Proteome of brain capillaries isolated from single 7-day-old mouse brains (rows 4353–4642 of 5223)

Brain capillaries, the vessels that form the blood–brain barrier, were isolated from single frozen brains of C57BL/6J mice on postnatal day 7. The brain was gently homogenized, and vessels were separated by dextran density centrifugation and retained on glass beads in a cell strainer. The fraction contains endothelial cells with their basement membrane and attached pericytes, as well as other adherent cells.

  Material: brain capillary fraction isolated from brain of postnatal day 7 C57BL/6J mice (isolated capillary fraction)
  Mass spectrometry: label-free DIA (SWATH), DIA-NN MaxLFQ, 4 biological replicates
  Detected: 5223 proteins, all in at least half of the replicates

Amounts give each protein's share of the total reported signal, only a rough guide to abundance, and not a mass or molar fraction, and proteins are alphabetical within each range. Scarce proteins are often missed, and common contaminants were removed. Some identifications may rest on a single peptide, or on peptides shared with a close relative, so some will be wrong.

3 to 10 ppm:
  Aacs – Acetoacetyl-CoA synthetase [Q9D2R0]
  Abcd4 – Lysosomal cobalamin transporter ABCD4 [O89016]
  Ablim3 – Actin-binding LIM protein 3 [Q69ZX8]
  Abr – Active breakpoint cluster region-related protein [Q5SSL4]
  Acp1 – Low molecular weight phosphotyrosine protein phosphatase [Q9D358]
  Adcy3 – Adenylate cyclase type 3 [Q8VHH7]
  Adcy8 – Adenylate cyclase type 8 [P97490]
  Adcy9 – Adenylate cyclase type 9 [P51830]
  Adh1 – Alcohol dehydrogenase 1 [P00329]
  Agl – Glycogen debranching enzyme [F8VPN4]
  Agtpbp1 – Cytosolic carboxypeptidase 1 [Q641K1]
  Ahdc1 – Transcription factor Gibbin [Q6PAL7]
  Akap9 – A-kinase anchor protein 9 [Q70FJ1]
  Akr1b10 – Aldo-keto reductase family 1, member B10 (aldose reductase) [G5E895]
  Ampd2 – AMP deaminase 2 [Q9DBT5]
  Ankrd17 – Ankyrin repeat domain-containing protein 17 [Q99NH0]
  Ap1s1 – AP-1 complex subunit sigma-1A [P61967]
  Arfgap1 – ADP-ribosylation factor GTPase-activating protein 1 [Q9EPJ9]
  Arhgap31 – Rho GTPase-activating protein 31 [A6X8Z5]
  Arrb1 – Beta-arrestin-1 [Q8BWG8]
  Ascc1 – Activating signal cointegrator 1 complex subunit 1 [Q9D8Z1]
  Asns – Asparagine synthetase [glutamine-hydrolyzing] [Q61024]
  Aspscr1 – Tether containing UBX domain for GLUT4 [Q8VBT9]
  Astn1 – Astrotactin-1 [Q61137]
  Atraid – All-trans retinoic acid-induced differentiation factor [Q6PGD0]
  Bcl7b/Bcl7a – B-cell CLL/lymphoma 7 protein family member B [Q921K9]
  Bcr – Breakpoint cluster region protein [Q6PAJ1]
  Blvra – Biliverdin reductase A [Q9CY64]
  Brd7 – Bromodomain-containing protein 7 [O88665]
  Brsk1 – Serine/threonine-protein kinase BRSK1 [Q5RJI5]
  Brsk2 – Serine/threonine-protein kinase BRSK2 [Q69Z98]
  Btaf1 – B-TFIID TATA-box-binding protein-associated factor 1 [E9QAE3]
  Calhm2 – Calcium homeostasis modulator protein 2 [Q8VEC4]
  Cbln1 – Cerebellin-1 [Q9R171]
  Cc2d2b – Coiled-coil and C2 domain-containing 2B [A0A286YDU8]
  Ccdc22 – Coiled-coil domain-containing protein 22 [Q9JIG7]
  Ccdc92 – Coiled-coil domain-containing protein 92 [Q8VDN4]
  Ccny – Cyclin-Y [Q8BGU5]
  Cd36 – Platelet glycoprotein 4 [Q08857]
  Cdc14a – Dual specificity protein phosphatase CDC14A [Q6GQT0]
  Cdk17 – Cyclin-dependent kinase 17 [Q8K0D0]
  Cdkl5 – Cyclin-dependent kinase-like 5 [Q3UTQ8]
  Cdkn2aip – CDKN2A-interacting protein [Q8BI72]
  Cenpo – Centromere protein O [Q8K015]
  Chchd4 – Mitochondrial intermembrane space import and assembly protein 40 [Q8VEA4]
  Cib1 – Calcium and integrin-binding protein 1 [Q9Z0F4]
  Cit – Citron Rho-interacting kinase [P49025]
  Clstn3 – Calsyntenin-3 [Q99JH7]
  Cmss1 – Protein CMSS1 [Q9CZT6]
  Cog7 – Conserved oligomeric Golgi complex subunit 7 [Q3UM29]
  Col4a4 – Collagen alpha-4(IV) chain [Q9QZR9]
  Commd10 – COMM domain-containing protein 10 [Q8JZY2]
  Commd2 – COMM domain-containing protein 2 [Q8BXC6]
  Commd7 – COMM domain-containing protein 7 [Q8BG94]
  Coq10a – Coenzyme Q10A [E9Q3H6]
  Cpne4 – Copine-4 [Q8BLR2]
  Cttnbp2 – Cortactin-binding protein 2 [B9EJA2]
  Cul2 – Cullin-2 [Q9D4H8]
  Cul7 – Cullin-7 [Q8VE73]
  Cyp1b1 – Cytochrome P450 1B1 [Q64429]
  D430041D05Rik – RIKEN cDNA D430041D05 gene [A0A2R8VKG2]
  Dcaf8 – DDB1- and CUL4-associated factor 8 [Q8N7N5]
  Ddx47 – Probable ATP-dependent RNA helicase DDX47 [Q9CWX9]
  Ddx52 – Probable ATP-dependent RNA helicase DDX52 [Q8K301]
  Dhx37 – DEAH (Asp-Glu-Ala-His) box polypeptide 37 [Q6NZL1]
  Dhx8 – ATP-dependent RNA helicase DHX8 [A2A4P0]
  Diaph1 – Protein diaphanous homolog 1 [O08808]
  Dis3l2 – DIS3-like exonuclease 2 [Q8CI75]
  Dlgap4 – Disks large-associated protein 4 [B1AZP2]
  Dnajb14 – DnaJ homolog subfamily B member 14 [Q149L6]
  Dnajb2 – DnaJ homolog subfamily B member 2 [Q9QYI5]
  Dnajc7 – DnaJ homolog subfamily C member 7 [Q9QYI3]
  Dolpp1 – Dolichyldiphosphatase 1 [Q9JMF7]
  Dpp9 – Dipeptidyl peptidase 9 [Q8BVG4]
  Drg1 – Developmentally-regulated GTP-binding protein 1 [P32233]
  Drg2 – Developmentally-regulated GTP-binding protein 2 [Q9QXB9]
  Dtx3 – Probable E3 ubiquitin-protein ligase DTX3 [Q80V91]
  Dync1i1 – Cytoplasmic dynein 1 intermediate chain 1 [O88485]
  Dynlt1 – Dynein light chain Tctex-type 1 [P51807]
  Edc3 – Enhancer of mRNA-decapping protein 3 [Q8K2D3]
  Edil3 – EGF-like repeat and discoidin I-like domain-containing protein 3 [O35474]
  Eefsec – Selenocysteine-specific elongation factor [Q9JHW4]
  Ehbp1 – EH domain-binding protein 1 [Q69ZW3]
  Emb – Embigin [P21995]
  Enoph1 – Enolase-phosphatase E1 [Q8BGB7]
  Epn2 – Epsin-2 [Q8CHU3]
  Ercc3 – General transcription and DNA repair factor IIH helicase/translocase subunit XPB [P49135]
  Ext2 – Exostosin-2 [P70428]
  Fbxw11 – F-box/WD repeat-containing protein 11 [Q5SRY7]
  Fgf12 – Fibroblast growth factor 12 [P61329]
  Fsd1l – FSD1-like protein [Q8BYN5]
  Ftsj3 – pre-rRNA 2'-O-ribose RNA methyltransferase FTSJ3 [Q9DBE9]
  Fxyd6 – FXYD domain-containing ion transport regulator 6 [Q9D164]
  Fxyd7 – FXYD domain-containing ion transport regulator 7 [P59648]
  Gabarapl2 – Gamma-aminobutyric acid receptor-associated protein-like 2 [P60521]
  Gca – Grancalcin [Q8VC88]
  Gclc – Glutamate--cysteine ligase catalytic subunit [P97494]
  Gemin4 – Gem (Nuclear organelle) associated protein 4 [Q6P6L6]
  Gfpt1 – Glutamine--fructose-6-phosphate aminotransferase [isomerizing] 1 [P47856]
  Gfus – GDP-L-fucose synthase [P23591]
  Gga3/Gga1 – ADP-ribosylation factor-binding protein GGA3 [Q8BMI3]
  Ggt7 – Glutathione hydrolase 7 [Q99JP7]
  Ghdc – GH3 domain-containing protein [Q99J23]
  Gid8 – Glucose-induced degradation protein 8 homolog [Q9D7M1]
  Gmppb – Mannose-1-phosphate guanylyltransferase catalytic subunit beta [Q8BTZ7]
  Gmpr2/Gmpr – GMP reductase 2 [Q99L27]
  Gnl2 – Nucleolar GTP-binding protein 2 [Q99LH1]
  Gpr37l1 – G-protein coupled receptor 37-like 1 [Q99JG2]
  Gramd1b/Gramd1a – Protein Aster-B [Q80TI0]
  Gramd4 – GRAM domain-containing protein 4 [Q8CB44]
  Grin2b – Glutamate receptor ionotropic, NMDA 2B [Q01097]
  Gspt1 – Eukaryotic peptide chain release factor GTP-binding subunit ERF3A [Q8R050]
  Gtf2e2 – General transcription factor IIE subunit 2 [Q9D902]
  Gucy1a2 – Guanylate cyclase [F8VQK3]
  Gvin1 – Interferon-induced very large GTPase 1 [Q80SU7]
  Gyg1 – Glycogenin-1 [Q9R062]
  Hacl1 – 2-hydroxyacyl-CoA lyase 1 [Q9QXE0]
  Hectd3 – E3 ubiquitin-protein ligase HECTD3 [Q3U487]
  Hint3 – Adenosine 5'-monophosphoramidase HINT3 [Q9CPS6]
  Hmgcr – 3-hydroxy-3-methylglutaryl-coenzyme A reductase [Q01237]
  Htt – Huntingtin [P42859]
  Iah1 – Isoamyl acetate-hydrolyzing esterase 1 homolog [Q9DB29]
  Igbp1 – Immunoglobulin-binding protein 1 [Q61249]
  Igf2bp1 – Insulin-like growth factor 2 mRNA-binding protein 1 [O88477]
  Igfbp2 – Insulin-like growth factor-binding protein 2 [P47877]
  Igsf1 – Immunoglobulin superfamily member 1 [Q7TQA1]
  Il1rap – Interleukin-1 receptor accessory protein [Q61730]
  Ildr2 – Immunoglobulin-like domain-containing receptor 2 [B5TVM2]
  Inpp1 – Inositol polyphosphate 1-phosphatase [P49442]
  Inpp5f – Phosphatidylinositide phosphatase SAC2 [Q8CDA1]
  Isg15 – Ubiquitin-like protein ISG15 [Q64339]
  Islr – Immunoglobulin superfamily containing leucine-rich repeat protein [Q6GU68]
  Itga10 – Integrin, alpha 10 [E9Q6R1]
  Itprip – Inositol 1,4,5-trisphosphate receptor-interacting protein [Q3TNL8]
  Kbtbd3 – Kelch repeat and BTB domain-containing protein 3 [Q8BHI4]
  Kdelr3 – ER lumen protein-retaining receptor 3 [Q8R1L4]
  Kif1a/Kif1b – Kinesin-like protein KIF1A [P33173]
  Kif3a – Kinesin-like protein KIF3A [P28741]
  Ldah – Lipid droplet-associated hydrolase [Q8BVA5]
  Leprot – Leptin receptor gene-related protein [O89013]
  Letmd1 – LETM1 domain-containing protein 1 [Q924L1]
  Lmtk3 – Serine/threonine-protein kinase LMTK3 [Q5XJV6]
  Lox – Protein-lysine 6-oxidase [P28301]
  Loxl2 – Lysyl oxidase homolog 2 [P58022]
  Lrrc40 – Leucine-rich repeat-containing protein 40 [Q9CRC8]
  Lrrc7/Erbin – Leucine-rich repeat-containing protein 7 [Q80TE7]
  Lrrc8b – Volume-regulated anion channel subunit LRRC8B [Q5DU41]
  Luc7l – Putative RNA-binding protein Luc7-like 1 [Q9CYI4]
  Magee1 – Melanoma-associated antigen E1 [Q6PCZ4]
  Map2k4 – Dual specificity mitogen-activated protein kinase kinase 4 [P47809]
  Mapk8ip3 – C-Jun-amino-terminal kinase-interacting protein 3 [Q9ESN9]
  Mdn1 – Midasin [A2ANY6]
  Mdp1 – Magnesium-dependent phosphatase 1 [Q9D967]
  Med15 – Mediator of RNA polymerase II transcription subunit 15 [Q924H2]
  Med4 – Mediator of RNA polymerase II transcription subunit 4 [Q9CQA5]
  Minpp1 – Multiple inositol polyphosphate phosphatase 1 [Q9Z2L6]
  Mmaa – Methylmalonic aciduria type A homolog, mitochondrial [Q8C7H1]
  Mms19 – MMS19 nucleotide excision repair protein homolog [Q9D071]
  Mpp7 – MAGUK p55 subfamily member 7 [Q8BVD5]
  Mrpl54 – Large ribosomal subunit protein mL54 [Q9CPW3]
  Mrps14 – Small ribosomal subunit protein uS14m [Q9CR88]
  Mrps18a – Large ribosomal subunit protein mL66 [Q99N85]
  Msh2 – DNA mismatch repair protein Msh2 [P43247]
  Mtcl3 – Microtubule cross-linking factor 3 [Q6NZL0]
  Mtmr1 – Phosphatidylinositol-3-phosphate phosphatase MTMR1 [Q9Z2C4]
  Mvd – Diphosphomevalonate decarboxylase [Q99JF5]
  Myl4 – Myosin light chain 4 [P09541]
  Myo19 – Unconventional myosin-XIX [Q5SV80]
  Ndst1 – Bifunctional heparan sulfate N-deacetylase/N-sulfotransferase 1 [Q3UHN9]
  Nfxl1 – Nuclear transcription factor, X-box-binding-like 1 [E9Q8I7]
  Nploc4 – Nuclear protein localization protein 4 homolog [P60670]
  Nrbp1 – Nuclear receptor-binding protein [Q99J45]
  Nrcam – Neuronal cell adhesion molecule [Q810U4]
  Nt5c2 – Cytosolic purine 5'-nucleotidase [Q3V1L4]
  Nudt7 – Peroxisomal coenzyme A diphosphatase NUDT7 [Q99P30]
  Oas1a – 2'-5'-oligoadenylate synthase 1A [P11928]
  Ocrl – Inositol polyphosphate 5-phosphatase OCRL [Q6NVF0]
  Odf2 – Outer dense fiber protein 2 [A3KGV1]
  Odr4 – Protein odr-4 homolog [Q4PJX1]
  Olfm1 – Noelin [O88998]
  Osbpl11/Osbpl10 – Oxysterol-binding protein-related protein 11 [Q8CI95]
  Osbpl6 – Oxysterol-binding protein-related protein 6 [Q8BXR9]
  Osgep – tRNA N6-adenosine threonylcarbamoyltransferase [Q8BWU5]
  P3h3 – Prolyl 3-hydroxylase 3 [Q8CG70]
  Pacs2 – Phosphofurin acidic cluster sorting protein 2 [Q3V3Q7]
  Pcnp – PEST proteolytic signal-containing nuclear protein [Q6P8I4]
  Pdcd5 – Programmed cell death protein 5 [P56812]
  Pgm2l1 – Glucose 1,6-bisphosphate synthase [Q8CAA7]
  Pigh – Phosphatidylinositol N-acetylglucosaminyltransferase subunit H [Q5M9N4]
  Pign – GPI ethanolamine phosphate transferase 1 [Q9R1S3]
  Pla2g4a – Cytosolic phospholipase A2 [P47713]
  Pla2g7 – Platelet-activating factor acetylhydrolase [Q60963]
  Plcb1 – 1-phosphatidylinositol 4,5-bisphosphate phosphodiesterase beta-1 [Q9Z1B3]
  Plod2 – Procollagen-lysine,2-oxoglutarate 5-dioxygenase 2 [Q9R0B9]
  Pls3 – Plastin-3 [Q99K51]
  Plxna4 – Plexin-A4 [Q80UG2]
  Poglut2 – Protein O-glucosyltransferase 2 [Q9JHP7]
  Poldip3 – Polymerase delta-interacting protein 3 [Q8BG81]
  Ppp1r12c – Protein phosphatase 1 regulatory subunit 12C [Q3UMT1]
  Ppp4r1 – Serine/threonine-protein phosphatase 4 regulatory subunit 1 [Q8K2V1]
  Prps1l1 – Ribose-phosphate diphosphokinase [Q8C5R8]
  Psmb8 – Proteasome subunit beta type-8 [P28063]
  Psme3 – Proteasome activator complex subunit 3 [P61290]
  Psmg1 – Proteasome assembly chaperone 1 [Q9JK23]
  Ptp4a2/Ptp4a1 – Protein tyrosine phosphatase type IVA 2 [O70274]
  Ptprd – Receptor-type tyrosine-protein phosphatase delta [Q64487]
  Ptprm – Receptor-type tyrosine-protein phosphatase mu [P28828]
  Q8BN57 – Protein C3orf33 homolog
  Qrsl1 – Glutamyl-tRNA(Gln) amidotransferase subunit A, mitochondrial [Q9CZN8]
  Rab17 – Ras-related protein Rab-17 [P35292]
  Rap1gap – Rap1 GTPase-activating protein 1 [A2ALS5]
  Rbbp7 – Histone-binding protein RBBP7 [Q60973]
  Reep2 – Receptor expression-enhancing protein 2 [Q8VCD6]
  Rfc3 – Replication factor C subunit 3 [Q8R323]
  Rgl2 – Ral guanine nucleotide dissociation stimulator-like 2 [Q61193]
  Rhbdf1 – Inactive rhomboid protein 1 [Q6PIX5]
  Rhof – Rho-related GTP-binding protein RhoF [Q8BYP3]
  Robo4 – Roundabout homolog 4 [Q8C310]
  Rpusd4 – Pseudouridylate synthase RPUSD4, mitochondrial [Q9CWX4]
  Rrp7a – Ribosomal RNA-processing protein 7 homolog A [Q9D1C9]
  Sap30bp – SAP30-binding protein [Q02614]
  Scamp5 – Secretory carrier-associated membrane protein 5 [Q9JKD3]
  Scd2/Scd1/Scd4/… – Stearoyl-CoA desaturase 2 [P13011]
  Scyl2 – SCY1-like protein 2 [Q8CFE4]
  Sdcbp – Syntenin-1 [O08992]
  Serpinb6 – Serpin B6 [Q60854]
  Setd1a – Histone-lysine N-methyltransferase SETD1A [E9PYH6]
  Shisa4 – Protein shisa-4 [Q8CA71]
  Slc16a7 – Monocarboxylate transporter 2 [O70451]
  Slc25a15 – Mitochondrial ornithine transporter 1 [Q9WVD5]
  Slc25a17 – Peroxisomal membrane protein PMP34 [O70579]
  Slc25a44 – Solute carrier family 25 member 44 [Q8BGF9]
  Slc30a6 – Zinc transporter 6 [Q8BJM5]
  Slc35e3 – Solute carrier family 35 member E3 [Q6PGC7]
  Slc39a6 – Zinc transporter ZIP6 [Q8C145]
  Slc5a3 – Sodium/myo-inositol cotransporter [Q9JKZ2]
  Slco3a1 – Solute carrier organic anion transporter family member 3A1 [Q8R3L5]
  Smg9 – Nonsense-mediated mRNA decay factor SMG9 [Q9DB90]
  Snx4 – Sorting nexin-4 [Q91YJ2]
  Specc1l – Cytospin-A [Q2KN98]
  Sppl2b – Signal peptide peptidase-like 2B [Q3TD49]
  Sqstm1 – Sequestosome-1 [Q64337]
  Srebf2 – Sterol regulatory element-binding protein 2 [Q3U1N2]
  Ss18 – Protein SSXT [Q62280]
  Ss18l1 – Calcium-responsive transactivator [Q8BW22]
  Stau2 – Double-stranded RNA-binding protein Staufen homolog 2 [Q8CJ67]
  Stx2 – Syntaxin-2 [Q00262]
  Stx4 – Syntaxin-4 [P70452]
  Tagln – Transgelin [P37804]
  Tanc1 – Protein TANC1 [Q0VGY8]
  Tbc1d10b – TBC1 domain family member 10B [Q8BHL3]
  Tbc1d17 – TBC1 domain family member 17 [Q8BYH7]
  Tbc1d24 – TBC1 domain family member 24 [Q3UUG6]
  Tbcb – Tubulin-folding cofactor B [Q9D1E6]
  Tbccd1 – TBCC domain-containing protein 1 [Q640P7]
  Tbpl1 – TATA box-binding protein-like 1 [P62340]
  Tdrkh – Tudor and KH domain-containing protein [Q80VL1]
  Terf2 – Telomeric repeat-binding factor 2 [O35144]
  Them6 – Protein THEM6 [Q80ZW2]
  Thop1 – Thimet oligopeptidase [Q8C1A5]
  Timm17a – Mitochondrial import inner membrane translocase subunit Tim17-A [Q9Z0V8]
  Tmem126b – Complex I assembly factor TMEM126B, mitochondrial [Q9D1R1]
  Tnpo2 – Transportin-2 [Q99LG2]
  Tnpo3 – Transportin-3 [Q6P2B1]
  Top3b – DNA topoisomerase 3-beta-1 [Q9Z321]
  Triap1 – TP53-regulated inhibitor of apoptosis 1 [Q9D8Z2]
  Trmt10c – tRNA methyltransferase 10 homolog C [Q3UFY8]
  Txk – Tyrosine-protein kinase TXK [P42682]
  Ube2d1/Ube2d2 – Ubiquitin-conjugating enzyme E2 D1 [P61080]
  Ugt8 – 2-hydroxyacylsphingosine 1-beta-galactosyltransferase [Q64676]
  Unc45a – Protein unc-45 homolog A [Q99KD5]
  Urod – Uroporphyrinogen decarboxylase [P70697]
  Vangl2 – Vang-like protein 2 [Q91ZD4]
  Vbp1 – Prefoldin subunit 3 [P61759]
  Vps50 – Syndetin [Q8CI71]
  Vps8 – Vacuolar protein sorting-associated protein 8 homolog [Q0P5W1]
  Wasf3 – Actin-binding protein WASF3 [Q8VHI6]
  Washc1 – WASH complex subunit 1 [Q8VDD8]
  Wfikkn2 – WAP, Kazal, immunoglobulin, Kunitz and NTR domain-containing protein 2 [Q7TQN3]
  Wnk1/Wnk4 – Serine/threonine-protein kinase WNK1 [P83741]
  Wtap – Pre-mRNA-splicing regulator WTAP [Q9ER69]
  Wwc1 – Protein KIBRA [Q5SXA9]
  Yipf3 – Protein YIPF3 [Q3UDR8]
  Zc3h4 – Zinc finger CCCH domain-containing protein 4 [Q6ZPZ3]
  Zc3h7b – Zinc finger CCCH type-containing 7B [F8VPP8]
  Zdhhc13 – Palmitoyltransferase ZDHHC13 [Q9CWU2]
  Zdhhc5 – Palmitoyltransferase ZDHHC5 [Q8VDZ4]
  Zfyve27 – Protrudin [Q3TXX3]
  Zmym3 – Zinc finger MYM-type protein 3 [Q9JLM4]
  Znf428 – Zinc finger protein 428 [Q8C1M2]